**CAB39, Uncharacterized protein in Cavia porcellus [A0A286Y2D6]**

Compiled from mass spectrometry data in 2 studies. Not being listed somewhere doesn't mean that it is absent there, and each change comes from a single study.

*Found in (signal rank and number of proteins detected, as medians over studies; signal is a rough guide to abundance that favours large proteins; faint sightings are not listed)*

choroid [rank 550 of 6700 (1 study)]
retina [rank 640 of 6600 (1 study)]
sclera [rank 810 of 6100 (1 study)]
cochlea [rank 500 of 1300 (1 study)]